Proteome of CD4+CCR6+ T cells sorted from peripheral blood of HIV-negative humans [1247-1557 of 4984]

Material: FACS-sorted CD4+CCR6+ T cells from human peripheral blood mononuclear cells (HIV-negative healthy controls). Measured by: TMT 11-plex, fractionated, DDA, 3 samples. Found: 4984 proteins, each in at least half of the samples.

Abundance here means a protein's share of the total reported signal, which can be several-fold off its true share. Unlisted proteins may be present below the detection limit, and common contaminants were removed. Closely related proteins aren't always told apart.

gene name	abundance (ppm)	found in
NCBP1	160	3/3
MAPK3	160	3/3
NIT2	160	3/3
PPIL1	160	3/3
ECHDC1	160	3/3
HTATSF1	160	3/3
ASAH1	160	3/3
ENO2	160	3/3
QDPR	160	3/3
VPS29	160	3/3
CALD1	160	3/3
TBC1D15	160	3/3
VTA1	160	3/3
PNPT1	160	3/3
EIF2B1	160	3/3
GSTM3	160	3/3
STT3B	160	3/3
FABP5	160	3/3
GUSB	160	3/3
EPPK1	160	3/3
NDUFB10	160	3/3
NOSIP	160	3/3
G3BP1	160	3/3
SH3GLB2	160	3/3
CISD1	160	3/3
CD3E	160	3/3
NUP133	160	3/3
GMPS	150	3/3
ACAT2	150	3/3
DGLUCY	150	3/3
CRYBG1	150	3/3
YY1	150	3/3
MMUT	150	3/3
RAVER1	150	3/3
ARHGAP15	150	3/3
GMPR2	150	3/3
COPS3	150	3/3
SRRM1	150	3/3
KGD4	150	3/3
HLA-C	150	3/3
TPD52L2	150	3/3
SLTM	150	3/3
PTER	150	3/3
FUBP3	150	3/3
EEFSEC	150	3/3
NAP1L1	150	3/3
GET3	150	3/3
PTPRCAP	150	3/3
TARDBP	150	3/3
NDUFC2	150	3/3
TRBC1	150	3/3
GNAS	150	3/3
DNAJA2	150	3/3
SF3B6	150	3/3
OGN	150	3/3
TGFBI	150	3/3
EPS15	150	3/3
NUCKS1	150	3/3
F10	150	3/3
EFEMP1	150	3/3
GNG2	150	3/3
CDK5RAP3	150	3/3
CD6	150	3/3
SMAP	150	3/3
THOP1	150	3/3
DIDO1	150	3/3
ETS1	150	3/3
RPS6KA1	150	3/3
NAPRT	150	3/3
DDX27	150	3/3
FAM98B	150	3/3
PDPR	150	3/3
NCBP3	150	3/3
UQCRFS1	150	3/3
OGT	150	3/3
AP1M1	150	3/3
NUP160	150	3/3
ATP2B4	150	3/3
SNRPF	150	2/3
SNRPD3	150	3/3
PMM2	150	3/3
MYO9B	150	3/3
MESD	140	3/3
CHTOP	140	3/3
ARHGEF2	140	3/3
SMARCA2	140	3/3
PARP4	140	3/3
HPD	140	3/3
SRSF11	140	3/3
ALDH5A1	140	3/3
PARP14	140	3/3
NUP107	140	3/3
PDLIM1	140	3/3
MAP1S	140	3/3
EEA1	140	3/3
FAM162A	140	3/3
GTPBP4	140	3/3
XPO7	140	3/3
XPC	140	3/3
PFDN5	140	3/3
SAFB2	140	3/3
COPS6	140	3/3
SEPHS1	140	3/3
NDUFS8	140	3/3
FRYL	140	3/3
VAT1	140	3/3
PRPS1	140	3/3
RBM8A	140	3/3
DHX30	140	3/3
LSM2	140	3/3
IPO7	140	3/3
STK26	140	3/3
TBCB	140	3/3
PFDN2	140	3/3
UBE2M	140	3/3
CHMP2A	140	3/3
SRP54	140	3/3
HDHD5	140	3/3
LIMD2	140	3/3
MAP4K1	140	3/3
TECR	140	3/3
SH2D1A	140	3/3
TPD52	140	3/3
ATP13A1	140	3/3
COL6A3	140	3/3
MRPL15	140	3/3
FKBP1A	140	3/3
PTPA	140	3/3
NECAP2	140	3/3
IKBKB	140	3/3
MGMT	140	3/3
STT3A	140	3/3
NIF3L1	140	3/3
ERP44	140	3/3
AQR	140	3/3
LGALS3	140	3/3
UCHL5	140	3/3
METAP1	140	3/3
PRRC2C	140	3/3
TSTD1	140	3/3
RBBP4	140	3/3
LMAN1	140	3/3
NEK7	140	3/3
GRPEL1	140	3/3
TRIP12	140	3/3
CPSF2	130	3/3
PGM2L1	130	3/3
SASH3	130	3/3
GZMK	130	3/3
NDUFAF4	130	3/3
RIPOR2	130	3/3
CPOX	130	3/3
NAE1	130	3/3
PYHIN1	130	3/3
PRF1	130	3/3
ETF1	130	3/3
PPP3R1	130	3/3
ACSS1	130	3/3
TIMM44	130	3/3
PPP2R1B	130	3/3
NDUFA13	130	3/3
GGH	130	3/3
MCCC2	130	3/3
SRM	130	3/3
SAR1A	130	3/3
SLC25A1	130	3/3
MX1	130	3/3
GBP5	130	3/3
PPP5C	130	3/3
ATXN10	130	3/3
NOP2	130	3/3
C19orf53	130	3/3
EBNA1BP2	130	3/3
MAT2A	130	3/3
PRKCQ	130	3/3
PDLIM5	130	3/3
TTC1	130	3/3
MRPL12	130	3/3
WDR82	130	3/3
ALOX5AP	130	3/3
ALAD	130	3/3
CAPRIN1	130	3/3
PRRC1	130	3/3
EIF3J	130	3/3
CSTF3	130	3/3
PPWD1	130	3/3
RCN3	130	3/3
VRK1	130	3/3
YWHAG	130	3/3
HMGN4	130	3/3
DCK	130	3/3
TAOK3	130	3/3
PTGES2	130	3/3
REEP5	130	3/3
RNPS1	130	3/3
PSMD7	130	3/3
STK24	130	3/3
GOLGA3	130	3/3
HMGCL	130	3/3
ARIH1	130	3/3
HLA-B	130	3/3
POSTN	130	3/3
NCBP2	130	3/3
SPARC	130	3/3
STING1	130	3/3
PRMT5	130	3/3
CDC40	130	3/3
DRG2	130	3/3
SSR4	130	3/3
TYMP	130	3/3
ACAD8	130	3/3
USP15	130	3/3
FNTA	130	3/3
ISG20	130	3/3
NCK1	130	3/3
UBE2V2	130	3/3
NUP54	130	3/3
HIBADH	130	3/3
GRK6	130	3/3
ALDH18A1	130	3/3
IAH1	130	3/3
SEC23IP	130	3/3
TM9SF3	130	3/3
CAMK2G	130	3/3
CBL	130	3/3
TBL1XR1	130	3/3
CPSF3	130	3/3
BCL11B	130	3/3
NT5C	130	3/3
CUL4A	130	3/3
NHP2	130	3/3
NIPSNAP2	120	3/3
SERPINA1	120	3/3
DDX18	120	3/3
FERMT1	120	3/3
CD2	120	3/3
EIF2A	120	3/3
DYNC1I2	120	3/3
BROX	120	3/3
DUT	120	3/3
LEMD2	120	3/3
HBB	120	3/3
RBBP9	120	3/3
GOLM1	120	3/3
SKIC8	120	3/3
HSD17B12	120	3/3
FARSA	120	3/3
PIN4	120	3/3
SCLY	120	3/3
PITPNA	120	3/3
POLDIP3	120	3/3
STXBP3	120	3/3
TRIM21	120	3/3
CRNKL1	120	3/3
GPS1	120	3/3
TERF2IP	120	3/3
RRBP1	120	3/3
CAMK2D	120	3/3
XAB2	120	3/3
PDP1	120	3/3
ATP5ME	120	3/3
WASF2	120	3/3
AP2A2	120	3/3
NPLOC4	120	3/3
GFUS	120	3/3
MMRN1	120	3/3
HLA-F	120	3/3
ALDH16A1	120	3/3
GSTM2	120	3/3
FKBP2	120	3/3
GMPPB	120	3/3
KYAT3	120	3/3
UNC45A	120	3/3
PDE12	120	3/3
SRSF4	120	3/3
PCYT1A	120	3/3
ADSS2	120	3/3
ERBIN	120	3/3
STAT5A	120	3/3
RHOF	120	3/3
CSNK2B	120	3/3
ZC3H4	120	3/3
SYNE3	120	3/3
MYH14	120	3/3
RAB18	120	3/3
PLAA	120	3/3
ARHGEF7	120	3/3
ATP6V1E1	120	3/3
CLTB	120	3/3
AP3D1	120	3/3
GALK1	120	3/3
TXNDC17	120	3/3
CD3G	120	3/3
DYNC1LI1	120	3/3
FGD3	120	3/3
LYAR	120	3/3
VPS26A	120	3/3
ARFGAP2	120	3/3
PPM1G	120	3/3
BAX	120	3/3
H3-3A	120	3/3
SKP1	120	3/3
INPP4A	120	3/3
RBBP5	120	3/3
CARD11	120	3/3
GPD1L	120	3/3
FECH	120	3/3
TPP1	120	3/3
SKIC2	120	3/3
DPM1	120	3/3
PWP2	120	3/3